== Homo sapiens RNA-binding protein Nova-2 (NOVA2) ==

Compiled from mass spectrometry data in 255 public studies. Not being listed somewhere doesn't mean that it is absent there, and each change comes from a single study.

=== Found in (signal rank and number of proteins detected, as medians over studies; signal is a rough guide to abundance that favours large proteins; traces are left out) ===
- MAST109 cells; rank 400 of 8700 (1 study)
- Mast97 cells; rank 450 of 8700 (1 study)
- KCNR cells; rank 530 of 8700 (1 study)
- motor cortex; rank 420 of 3000 (1 study)
- cortical plate; rank 390 of 2600 (1 study)
- striatum; rank 240 of 840 (1 study)
- subplate; rank 270 of 830 (1 study)
- hippocampal graft (Homo sapiens with Mus musculus); rank 830 of 7600 (1 study)
- pluripotent stem cell-derived neurons; rank 640 of 4100 (1 study)
- cerebellar white matter; rank 300 of 890 (1 study)
- spinal cord; rank 300 of 820 (1 study)
- diffuse intrinsic pontine glioma cells; rank 530 of 2600 (1 study)
- LNCaP AI cells; rank 870 of 6700 (1 study)
- cerebellar cortex; rank 300 of 790 (1 study)
- DAOY cells; rank 930 of 7000 (1 study)
- iPSC-derived neuronal cells; rank 1100 of 7600 (1 study)
- medial ganglionic eminence; rank 360 of 760 (1 study)
- cortical organoids; rank 960 of 4800 (5 studies, 510 to 1400)
- iPSC-derived neural cells; rank 1300 of 8300 (1 study)
- induced neurons; rank 1100 of 5900 (5 studies, 580 to 1200)
- lateral ganglionic eminence; rank 400 of 770 (1 study)
- neurons; rank 1100 of 5800 (1 study)
- cortical neurons; rank 700 of 2200 (1 study)
- neural stem cell spheroids; rank 790 of 2600 (1 study)
- dentate gyrus; rank 1100 of 4900 (1 study)
- 293T cells; rank 1400 of 7600 (1 study)
- high-grade glioma; rank 760 of 2300 (1 study)
- frontal lobe; rank 880 of 3000 (1 study)
- dermal microvascular endothelial cells; rank 1300 of 6500 (1 study)
- 293T cells (Homo sapiens with Severe acute respiratory syndrome coronavirus 2); rank 1400 of 7600 (1 study)
- differentiated neural progenitor cells; rank 1300 of 5900 (1 study)
- iPSC-derived astrocytes; rank 1300 of 6100 (2 studies, 1200 to 1400)
- kidney endothelial cells; rank 1600 of 8500 (1 study)
- lung endothelial cells; rank 1600 of 8500 (1 study)
- dorsal subventricular zone; rank 480 of 770 (1 study)
- double-positive cells; rank 1300 of 5800 (1 study)
- skeletal muscle organoids; rank 530 of 920 (1 study)
- brain endothelial cells; rank 1700 of 8500 (1 study)
- iPSC-derived dopaminergic neurons; rank 1700 of 8800 (1 study)
- iPSC-derived astrocytes (Homo sapiens with JC polyomavirus); rank 1600 of 7600 (1 study)
- coronary artery endothelial cells; rank 1200 of 3900 (4 studies, 970 to 1400)
- occipital cortex; rank 1200 of 3800 (1 study)
- cardiac endothelial cells; rank 1800 of 8400 (1 study)
- stem cell-derived cerebral organoids; rank 1500 of 5600 (1 study)
- A549-ACE2 cells (Homo sapiens with Severe acute respiratory syndrome coronavirus 2); rank 1400 of 5200 (1 study)
- liver endothelial cells; rank 1800 of 8400 (1 study)
- dermal lymphatic endothelial cells; rank 1400 of 4600 (1 study)
- A549-ACE2 cells; rank 1400 of 5100 (1 study)
- iPSC-derived neurons; rank 1700 of 6800 (6 studies, 970 to 3600)
- SeAx cells; rank 1200 of 3500 (1 study)
- SH-SY5Y cells; rank 1800 of 7500 (11 studies, middle half 1300 to 2000)
- medulloblastoma; rank 1800 of 7700 (2 studies, 1700 to 2000)
- ventricular zone; rank 1100 of 2600 (1 study)
- temporal lobe; rank 1300 of 3800 (1 study)
- telencephalic organoids; rank 1700 of 5900 (1 study)
- cerebellum; rank 1300 of 3600 (2 studies, 910 to 1700)
- blood outgrowth endothelial cells; rank 2000 of 8300 (1 study)
- lung; rank 2200 of 9800 (2 studies, 2000 to 2400)
- prefrontal cortex; rank 2100 of 8500 (1 study)
- sensorimotor cortex; rank 1300 of 3200 (1 study)
- medulloblastoma tumor; rank 2000 of 8300 (1 study)
- internal thoracic artery endothelial cells; rank 1200 of 3000 (1 study)
- midbrain organoids; rank 1500 of 4400 (2 studies, 450 to 2600)
- cerebral organoids; rank 1800 of 5700 (8 studies, middle half 1100 to 1800)
- brainstem organoids; rank 1300 of 3000 (1 study)
- H9 embryonic stem cells; rank 1600 of 4600 (1 study)
- patient-derived glioblastoma cells; rank 1500 of 4100 (1 study)
- cartilage chondrocytes; rank 1300 of 3100 (1 study)
- aortic endothelial cells; rank 1900 of 6100 (2 studies, 1800 to 1900)
- iPSC-derived neural stem cells (Homo sapiens with Dengue virus); rank 920 of 1500 (1 study)
- embryonic stem cells; rank 2000 of 6900 (5 studies, 1400 to 3600)
- middle temporal gyrus; rank 1400 of 3200 (1 study)
- HUVEC; rank 2100 of 7500 (4 studies, 1700 to 5200)
- neural progenitor cells; rank 2000 of 6500 (4 studies, 940 to 3500)
- Huh7 cells (Homo sapiens with Severe acute respiratory syndrome coronavirus 2); rank 2200 of 7600 (1 study)
- olfactory bulb; rank 1300 of 2700 (1 study)
- 3D bone model; rank 1500 of 3300 (1 study)
- cerebral cortex; rank 1900 of 5500 (5 studies, 210 to 2400)
- temporal cortex; rank 1800 of 4800 (2 studies, 1400 to 2300)
- endothelial cells; rank 1800 of 4300 (1 study)
- glioma stem cells; rank 2500 of 8500 (2 studies, 520 to 4500)
- Purkinje cells; rank 1600 of 3400 (1 study)
- frontal cortex; rank 1700 of 3900 (4 studies, 1100 to 2400)
- brain microvascular endothelial cells; rank 2000 of 5300 (3 studies, 1800 to 2700)
- endothelial colony forming cells; rank 2500 of 8300 (1 study)
- brain organoids (Homo sapiens with Oropouche virus); rank 2000 of 5200 (1 study)
- LGG275 astrocytoma cells; rank 2000 of 5300 (1 study)
- SK-N-SH cells (Homo sapiens with Severe acute respiratory syndrome coronavirus 2); rank 1900 of 4600 (1 study)
- lung microvascular endothelial cells; rank 1900 of 4600 (1 study)
- liver sinusoidal endothelial cells; rank 2400 of 6800 (1 study)
- iPSC-derived midbrain dopaminergic neurons; rank 2400 of 6800 (2 studies, 2100 to 2700)
- parietal cortex; rank 1800 of 3700 (1 study)
- white matter; rank 2200 of 5200 (2 studies, 1600 to 2800)
- glioblastoma cells; rank 2100 of 5000 (6 studies, 860 to 6700)
- umbilical vein endothelial cells; rank 2300 of 5900 (3 studies, 2000 to 2500)
- BE(2)-C cells; rank 2300 of 5400 (2 studies, 1900 to 2600)
- brain; rank 2200 of 4900 (4 studies, 1400 to 3200)
- neural stem cells; rank 2900 of 8400 (2 studies, 2500 to 3300)
- hippocampus; rank 2100 of 4200 (3 studies, 1600 to 3000)
- SK-N-BE(2)-C cells; rank 2200 of 4700 (1 study)
- iPSC-derived midbrain progenitor cells; rank 2700 of 6700 (1 study)
- HaCaT cells; rank 3100 of 8400 (1 study)
- SK-N-SH cells; rank 1900 of 3300 (1 study)
- medulla oblongata; rank 1800 of 2900 (1 study)
- gastric cancer cell lines; rank 2900 of 7500 (1 study)
- SK-N-BE(2) cells; rank 2600 of 5700 (2 studies, 1800 to 3300)
- IMR-32 cells; rank 1900 of 3200 (1 study)
- ovarian tumor; rank 2900 of 7300 (1 study)
- pancreatic neuroendocrine neoplasm; rank 2900 of 7000 (1 study)
- BT-549 cells; rank 2900 of 7000 (1 study)
- induced pluripotent stem cells; rank 3000 of 7300 (16 studies, middle half 1700 to 3700)
- pericytes (Homo sapiens with Severe acute respiratory syndrome coronavirus 2); rank 2800 of 6500 (1 study)
- A549 cells (Homo sapiens with Influenza A virus); rank 3300 of 8600 (1 study)
- iPSC-derived cardiomyocyte differentiation culture; rank 2400 of 4400 (1 study)
- EA.hy926 cells; rank 3200 of 7900 (2 studies, 3000 to 3400)
- pericytes (Homo sapiens with Human immunodeficiency virus 1 with Severe acute respiratory syndrome coronavirus 2); rank 2900 of 6500 (1 study)
- T47D cells; rank 3000 of 6900 (1 study)
- entorhinal cortex; rank 2500 of 4800 (1 study)
- differentiated neurons; rank 2100 of 3200 (1 study)
- SK-N-SH cells (Homo sapiens with Japanese encephalitis virus); rank 2100 of 3200 (1 study)
- iPSC-derived endothelial cells; rank 3000 of 6700 (1 study)
- SK-N-SH cells (Homo sapiens with West Nile virus); rank 2100 of 3200 (1 study)
- CA1 region of hippocampus; rank 2700 of 5300 (1 study)
- U2OS cells; rank 3300 of 7500 (8 studies, middle half 2700 to 3800)
- iPS cells; rank 2500 of 4300 (3 studies, 2000 to 6300)
- granulosa cells; rank 2900 of 5700 (1 study)
- HEK293T cells; rank 3000 of 6000 (8 studies, middle half 2000 to 3300)
- HMEC-1 cells; rank 2200 of 3300 (1 study)
- perirhinal cortex; rank 2700 of 4900 (1 study)
- glioblastoma tumor; rank 2200 of 3100 (1 study)
- astrocytes (Homo sapiens with Human immunodeficiency virus 1 with Severe acute respiratory syndrome coronavirus 2); rank 2900 of 5600 (1 study)
- astrocytes (Homo sapiens with Severe acute respiratory syndrome coronavirus 2); rank 3000 of 5600 (1 study)
- astrocytes; rank 3000 of 5600 (1 study)
- HEK293 cells; rank 3500 of 7700 (7 studies, 1400 to 5300)
- NCI-H660 cells; rank 3900 of 9500 (1 study)
- KYSE-270 cells; rank 3600 of 8300 (1 study)
- pancreatic islets; rank 3400 of 6900 (1 study)
- colon; rank 3100 of 5800 (2 studies, 2800 to 3400)
- A549 cells; rank 3500 of 7400 (3 studies, 3000 to 4000)
- MOLT-4 cells; rank 3200 of 6100 (1 study)
- HT-29 cells; rank 3400 of 6800 (1 study)
- pericytes; rank 3400 of 6500 (1 study)
- HCT116 cells; rank 3400 of 6400 (4 studies, 2900 to 4500)
- PC-3 cells; rank 4000 of 9000 (1 study)
- Huh7 cells (Homo sapiens with MERS coronavirus); rank 3500 of 6900 (1 study)
- iPSC-derived cardiac cells; rank 3500 of 6800 (1 study)
- foreskin fibroblasts; rank 4100 of 9000 (1 study)
- ChiPS4 cells; rank 2700 of 3900 (1 study)
- TT cells; rank 3900 of 8100 (1 study)
- substantia nigra; rank 3100 of 5000 (2 studies)
- NCI-H2030 cells; rank 3500 of 6200 (1 study)
- pluripotent stem cells; rank 3400 of 5600 (1 study)
- SUM159PT cells; rank 3600 of 6400 (1 study)
- Huh7 cells; rank 4000 of 7600 (3 studies, 2100 to 6600)
- GSC456 glioblastoma stem cells; rank 3800 of 7000 (1 study)
- MIA PaCa-2 cells; rank 3600 of 6100 (3 studies, 3100 to 3900)
- breast; rank 3500 of 5900 (1 study)
- ERα-CALUX cells; rank 3200 of 4700 (1 study)
- SK-MEL-28 cells; rank 4900 of 11000 (1 study)
- placenta barrier model; rank 4000 of 7000 (1 study)
- MDA-MB-231 cells; rank 4300 of 8200 (2 studies, 2500 to 6200)
- low-grade serous ovarian carcinoma cell lines; rank 3600 of 5500 (1 study)
- melanoma; rank 4200 of 7300 (1 study)
- liver; rank 3900 of 6300 (2 studies, 2400 to 5500)
- embryoid bodies; rank 4400 of 7200 (1 study)
- 1321N1 cells; rank 5400 of 11000 (1 study)
- cancer cell lines; rank 4300 of 6900 (2 studies, 4000 to 4600)
- LPS141 cells; rank 4200 of 6600 (1 study)
- Flp-In T-REx 293 cells; rank 4900 of 8300 (1 study)
- LNCaP cells; rank 5100 of 8800 (1 study)
- SKOV3-IP1 cells; rank 4400 of 6300 (1 study)
- iPSC-derived cardiomyocytes; rank 5200 of 8600 (2 studies, 4200 to 6200)
- MDA-MB-468 cells; rank 5800 of 11000 (1 study)
- fibroblasts; rank 4600 of 6800 (1 study)
- LS180 cells; rank 5900 of 11000 (1 study)
- HAP1 cells; rank 4900 of 7200 (3 studies, 4100 to 5500)
- RKO cells; rank 4900 of 7000 (1 study)
- Merkel cell carcinoma xenograft tumor (Homo sapiens with Mus musculus); rank 6700 of 11000 (1 study)
- D283 Med cells; rank 6600 of 9600 (1 study)

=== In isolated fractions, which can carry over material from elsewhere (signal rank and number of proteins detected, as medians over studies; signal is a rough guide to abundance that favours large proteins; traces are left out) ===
- fetal cortex cerebroids, soluble ECM fraction; rank 210 of 2800 (1 study)
- HEK293 cells, Sarkosyl-soluble fraction; rank 500 of 3300 (1 study)
- frontal cortex, sarkosyl-insoluble fraction; rank 460 of 2100 (1 study)
- brain, sarkosyl-insoluble fraction; rank 510 of 2500 (1 study)
- HEK293F cells, nucleus; rank 860 of 5100 (1 study)
- angular gyrus, sarkosyl-insoluble fraction; rank 1100 of 7500 (1 study)
- iPSC-derived cortical neurons, insoluble fraction; rank 780 of 3200 (1 study)

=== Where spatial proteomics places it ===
- nucleus; NCI-H2009 cells, NCI-H727 cells, U2OS cells

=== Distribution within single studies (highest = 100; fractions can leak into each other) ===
- MDA-MB-453 cells 100, HCC1599 cells 96, HCC2157 cells 83, BT-549 cells 63, down to SUM185PE cells 40
- cortical neurons 100, neural progenitor cells 53, induced pluripotent stem cells 18
- liver sinusoidal endothelial cells 100, Kupffer cells 7
- induced pluripotent stem cells 100, HT-29 cells 87, RKO cells 40
- embryonic stem cells 100, embryoid bodies 81, foreskin fibroblasts 33
- embryonic stem cells 100, embryoid bodies 48, foreskin fibroblasts 24
- KYSE-270 cells 100, TT cells 93, COR-L24 cells 25, SU.86.86 cells 21
- cerebral cortex 100, striatum 93, cerebellar white matter 83, spinal cord 79, down to dorsal subventricular zone 30
- SNU-182 cells 100, PH5CH hepatocytes 15, Hep3B cells 14, HLF cells 3, down to PLC/PRF/5 cells 1
- SNU-182 cells 100, PH5CH cells 15, Hep3B cells 14, PH5CH-LTm cells 6, down to PLC/PRF/5 cells 1

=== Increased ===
- human cerebral organoids derived from stem cells | day 25 vs day 0 of differentiation | 1.9x (n=4)
- human cerebral organoids derived from stem cells | day 43 vs day 0 of differentiation | 2.4x (n=4)
- human cerebral organoids derived from stem cells | day 70 vs day 0 of differentiation | 2.8x (n=4)
- human cerebral organoids derived from stem cells | day 120 vs day 0 of differentiation | 2.4x (n=4)
- human CHLA-25 Ewing sarcoma cells with doxycycline-inducible EWSR1-ERG shRNA | doxycycline-induced EWSR1-ERG knockdown vs untreated | 2x (n=3)
- cortical neurons differentiated from human induced pluripotent stem cells vs neural progenitor cells differentiated from human induced pluripotent stem cells | neurons vs neural progenitor cells | 1.8x (n=6)
- 10-week cortical organoids differentiated from human induced pluripotent stem cells vs human induced pluripotent stem cells (UCLiOO017-A-1 line) | cortical organoids (IDMA medium) vs undifferentiated iPSCs | 7.2x (n=3)
- 10-week cortical organoids differentiated from human induced pluripotent stem cells vs human induced pluripotent stem cells (UCLiOO017-A-1 line) | cortical organoids (BrainPhys medium) vs undifferentiated iPSCs | 5.5x (n=3)
- cultured human cells (FamB set) | Torin vs DMSO | 1.3x (n=4)
- human neural stem cells differentiated in culture for 14 days vs human neural stem cells in culture | 14 days of differentiation (PBS) vs undifferentiated | 2x (n=3)
- human neocortex-derived neuroepithelial stem cell cultures | 30 days of differentiation vs undifferentiated stem cells | 12x (n=3)
- human neocortex-derived neuroepithelial stem cell cultures | 60 days of differentiation vs undifferentiated stem cells | 11x (n=3)
- human neocortex-derived neuroepithelial stem cell cultures | 90 days of differentiation vs undifferentiated stem cells | 8.4x (n=3)
- human neocortex-derived neuroepithelial stem cell cultures | 120 days of differentiation vs undifferentiated stem cells | 1.9x (n=2)
- human HEK293 cells | SDHA knockout vs control | quantified only in SDHA KO (n=3)
- human HEK293 wild-type cells | hypoxia (1% O2, 1 week) vs normoxia (21% O2) | 1.8x (n=3)
- human HEK cells with inducible His-tagged SPG7 | doxycycline-induced SPG7 E409Q vs uninduced (DMSO) | 1.7x (n=5)
- human Huh7 hepatoma cells | MERS-CoV infection (24 h) vs mock | 1.3x (n=3)
- human hiPSC-derived Ngn2-induced neurons vs human hiPSCs | Ngn2-induced neurons (18 days) vs hiPSCs | 7.2x (n=2)
- H9 human embryonic stem cells differentiating into induced neurons by NGN2 induction | day 1 vs day 0 of neuronal differentiation | 1.6x (n=2)
- H9 human embryonic stem cells differentiating into induced neurons by NGN2 induction | day 8 vs day 0 of neuronal differentiation | 1.8x (n=2)
- H9 human embryonic stem cells differentiating into induced neurons by NGN2 induction | day 10 vs day 0 of neuronal differentiation | 1.3x (n=2)
- human iPSC-derived NGN2-induced glial-free excitatory neurons (igNeurons) differentiated from iPSCs | 9 days of differentiation vs undifferentiated iPSCs | 4.5x (n=3)
- human iPSC-derived NGN2-induced glial-free excitatory neurons (igNeurons) differentiated from iPSCs | day 40 neurons vs undifferentiated iPSCs | 5.1x (n=3)
- human iPSC-derived cells carrying doxycycline-inducible NGN2, cultured feeder-free | day 7 of neuronal induction vs undifferentiated iPSCs | 99x (n=3)
- human iPSC-derived cells carrying doxycycline-inducible NGN2, cultured feeder-free | day 14 of neuronal induction vs undifferentiated iPSCs | 92x (n=3)
- human induced pluripotent stem cells 201B7 vs human dermal fibroblasts HDF1388 in culture | iPSC 201B7 vs parental dermal fibroblasts | quantified only in iPSC (n=3)
- small extracellular vesicles from the supernatant of human iPSC-derived astrocytes | JC polyomavirus infection (day 14) vs mock infection | 1.8x (n=4)
- small extracellular vesicles from the supernatant of human iPSC-derived astrocytes | JC polyomavirus infection (day 28) vs mock infection | 2.9x (n=4)
- human KOLF2.1J iPSCs differentiated into neurons in culture | day 3 of neuronal differentiation vs undifferentiated iPSCs | 2.6x (n=5)
- human KOLF2.1J iPSCs differentiated into neurons in culture | day 7 of neuronal differentiation vs undifferentiated iPSCs | 4.9x (n=5)
- human KOLF2.1J iPSCs differentiated into neurons in culture | day 10 of neuronal differentiation vs undifferentiated iPSCs | 5.9x (n=5)
- human KOLF2.1J iPSCs differentiated into neurons in culture | day 14 of neuronal differentiation vs undifferentiated iPSCs | 4.6x (n=5); this study has 2 more such comparisons
- human NGN3-inducible iPSC-derived neurons (NGN3m line) differentiated in culture | day 3 vs day 0 of doxycycline-induced NGN3 differentiation | 2.1x (n=3)
- human NGN3-inducible iPSC-derived neurons (NGN3m line) differentiated in culture | day 5 vs day 0 of doxycycline-induced NGN3 differentiation | 2.3x (n=3)
- human MEL202 uveal melanoma cells with SF3B1 R625G mutation | talazoparib (50 nM, 48 h) vs DMSO | 1.4x (n=3)
- neural progenitor cells differentiated from human induced pluripotent stem cells vs human induced pluripotent stem cells | neural progenitor cells vs pluripotent stem cells | 3x (n=6)
- 3D neural stem cell spheroids derived from human SBAD2 iPSCs by neural induction vs human SBAD2 induced pluripotent stem cells | day 21 neural stem cells vs day 0 iPSCs | 5.9x (n=5)
- human PC3 cells | compound T (48 h) vs DMSO | 1.8x (n=3)
- human ReNcell neural stem cells differentiated into neurons | day 3 vs day 0 of neuronal induction, 2D culture | 1.7x (n=2)
- human ReNcell neural stem cells differentiated into neurons | day 8 vs day 0 of neuronal induction, 2D culture | 1.5x (n=2)
- human SH-SY5Y neuroblastoma cells | differentiated vs undifferentiated, wild type | 23x (n=3)
- human SH-SY5Y neuroblastoma cells | differentiation for 10 days vs undifferentiated, wild type | 2.4x (n=3)
- human pluripotent stem cells differentiating into cerebral organoids | 4 days vs 0 min of differentiation | 1.4x (n=4)
- human pluripotent stem cells differentiating into cerebral organoids | 8 days vs 0 min of differentiation | 1.4x (n=4)
- human U251 glioblastoma cells under continuous temozolomide treatment | temozolomide for 3 days vs untreated | 1.9x (n=5)
- human U251 glioblastoma cells under continuous temozolomide treatment | temozolomide for 6 days vs untreated | 2.1x (n=5)
- human U251 glioblastoma cells under continuous temozolomide treatment | temozolomide for 10 days vs untreated | 2x (n=5)
- human U251 glioblastoma cells under continuous temozolomide treatment | temozolomide for 13 days vs untreated | 1.9x (n=5)
- human WaGa Merkel cell carcinoma cells | TA shRNA knockdown vs wild type (10 days) | 2.2x (n=3)

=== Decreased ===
- human A673 Ewing sarcoma cells with doxycycline-inducible EWSR1-FLI1 shRNA | doxycycline-induced EWSR1-FLI1 knockdown vs untreated | 1.6x (n=3)
- cultured human cells | covalent PIN1 inhibitor CL41 vs DMSO | 1.9x (n=2)
- cultured human cells | covalent PIN1 inhibitor CL71 vs DMSO | 1.8x (n=2)
- cultured human cells | covalent PIN1 inhibitor CL74 vs DMSO | 1.4x (n=2)
- embryoid bodies differentiated from human HS980 embryonic stem cells vs human HS980 embryonic stem cells | embryoid body differentiation vs undifferentiated stem cells | 2x (n=3)
- human EW-1 Ewing sarcoma cells with doxycycline-inducible EWSR1-FLI1 shRNA | doxycycline-induced EWSR1-FLI1 knockdown vs untreated | 5.7x (n=3)
- human Flp-In T-REx HEK293 cells inducibly expressing V5-FLAG-tagged GCase or empty vector | E326K GCase overexpression vs empty vector | 1.5x (n=2)
- human Flp-In T-REx HEK293 cells inducibly expressing V5-FLAG-tagged GCase or empty vector | L444P GCase overexpression vs empty vector | 1.4x (n=2)
- human HEK293 cells | MFN2-FLAG re-expression vs MFN2 knockout | 1.5x (n=5)
- laser-microdissected hippocampal neurons (CA1 and subiculum) from post-mortem human brain | tangle-bearing neurons from Alzheimer's disease vs control neurons | 1.9x (n=11)
- human Huh7 cells | 10 µM DUBTAC A1 (48 h) vs DMSO | 2.5x (n=3)
- human IMR-32 neuroblastoma cells stably transduced with shRNA lentivirus | PHLDA1 silencing vs control shRNA | 1.5x (n=5)
- induced hepatocytes differentiated from human iPSCs in culture vs human induced pluripotent stem cells | induced hepatocytes vs iPSCs, both control | quantified only in iPSC control (n=5)
- H9 human embryonic stem cells differentiating into induced neurons by NGN2 induction | day 4 vs day 0 of neuronal differentiation | 2.3x (n=2)
- H9 human embryonic stem cells differentiating into induced neurons by NGN2 induction | day 6 vs day 0 of neuronal differentiation | 2.3x (n=2)
- human iPSC-derived cardiomyocytes | day 60 vs day 5 of maturation, wild type | quantified only in WT day 5 (n=3)
- human induced pluripotent stem cells differentiated into keratinocytes in culture | day 17 of differentiation vs day 0 | 15x (n=5)
- human iPSC-derived (KOLF2.1J) neurons differentiated for 21 days | H1N1 (MOI 5, 5 days) vs mock infection | 1.5x (n=3)
- human Ff-I01 iPSCs differentiated into hepatocyte-like cells in 2D culture | day 4 of differentiation vs day 0 iPSCs | 4.7x (n=2)
- human Ff-I01 iPSCs differentiated into hepatocyte-like cells in 2D culture | day 7 of differentiation vs day 0 iPSCs | 6.9x (n=3)
- human Ff-I01 iPSCs differentiated into hepatocyte-like cells in 2D culture | day 9 of differentiation vs day 0 iPSCs | 13x (n=3)
- human Ff-I01 iPSCs differentiated into hepatocyte-like cells in 2D culture | day 11 of differentiation vs day 0 iPSCs | 16x (n=3); this study has 3 more such comparisons
- human K562 chronic myeloid leukemia cells and their imatinib-resistant derivative ImR | imatinib-resistant ImR vs parental K562, both drug-free | 2.6x (n=4)
- lung tissue of non-small cell lung cancer patients | lung tumor vs normal tumor-adjacent tissue | 2.1x (n=25)
- human NCI-H660 cells | compound T (48 h) vs DMSO | 1.5x (n=3)
- human SH-SY5Y neuroblastoma cells | retinoic acid (7 days) vs vehicle | 1.7x (n=3)
- human SH-SY5Y neuroblastoma cells | heterozygous USP7 knockout vs wild type, differentiated | 2.2x (n=3)
- human U251 glioblastoma cells | 10 µM ALGERNON (72 h) vs untreated | 1.6x (n=3)
- tissue-engineered human veins | reconditioning with whole blood vs decellularized | 1.5x (n=15)

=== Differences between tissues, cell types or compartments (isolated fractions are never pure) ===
- Homo sapiens CD4+ T cells | nucleus vs cytosol, resting cells | 10x higher (n=3)
- FACS-sorted cells from human cerebral organoids carrying a DCX-YFP reporter | DCX-YFP high vs DCX-YFP negative cells, time point 1 | 3.9x higher (n=3)
- microdissected layers of human developing neocortex | cortical plate vs ventricular zone | 3.1x higher (n=4, technical repeats)
- formalin-fixed paraffin-embedded mid-gestation human fetal brain tissue (14-16 gestational weeks) | dorsal subventricular zone vs cerebral cortex | 3.3x lower (n=6)
- Homo sapiens | foreskin fibroblasts vs H9 embryonic stem cells | 3x lower (n=3)
- Homo sapiens | foreskin fibroblasts vs HS980 embryonic stem cells | 4.1x lower (n=3)
- Homo sapiens | immortalized HCMEC/D3 cells vs primary HBMVEC | 7.8x lower (n=3)
- Homo sapiens HEK293F cells | nuclear fraction vs cytoplasmic fraction | 4.8x higher (n=4)
- Homo sapiens | HUVECs vs iPSCs | 2x higher (n=3)
- Homo sapiens iPSC-derived cortical neurons | neurites vs somata, wild-type ZNF804A | 1.9x lower (n=5)
- sorted cells of the IDH1-mutant astrocytoma-derived line LGG275 after growth factor withdrawal | CD44-negative GLAST-negative oligodendrocyte-like cells vs CD44-positive GLAST-positive astrocyte-like cells | 1.8x higher (n=3)
- Homo sapiens | hSYN1::dTomato+ neurons vs SOX2::EGFP+ progenitors at day 40 | 1.7x higher (n=3)
- Homo sapiens | hSYN1::dTomato+ neurons vs SOX2::EGFP+ progenitors at day 60 | 1.6x higher (n=3)
- Homo sapiens | hSYN1::dTomato+ neurons vs SOX2::EGFP+ progenitors at day 90 | 1.6x higher (n=3)
- Homo sapiens | hSYN1::dTomato+ neurons vs SOX2::EGFP+ progenitors at day 120 | 1.4x higher (n=3)
- Homo sapiens | islets vs exocrine tissue, non-pregnant | 4.9x higher (n=6)
- Homo sapiens | RKO cells vs iPSCs | 2.5x lower (n=3)

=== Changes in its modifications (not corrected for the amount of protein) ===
- K23 acetylation (Q9UNW9): human HAP1 cells | MS-275 (3 µM, 24 h) vs untreated | 2.1x higher (n=3)
- K23 acetylation (Q9UNW9): human HAP1 cells | catalytically inactive HDAC2 transgene vs wild type | 2.4x higher (n=3)
- K23 acetylation (Q9UNW9): human HAP1 cells | HDAC2 knockout with catalytically inactive HDAC2 vs wild type | 4.3x higher (n=3)
- K23 acetylation (Q9UNW9): human HAP1 cells | HDAC3 knockout with catalytically inactive HDAC3 vs wild type | 1.6x higher (n=3)
- K424 ubiquitylation (diGly) (Q9UNW9): human SH-SY5Y neuroblastoma cells | FT385 (USP30 inhibitor) vs no inhibitor, both with antimycin A/oligomycin A | 11x higher (n=2)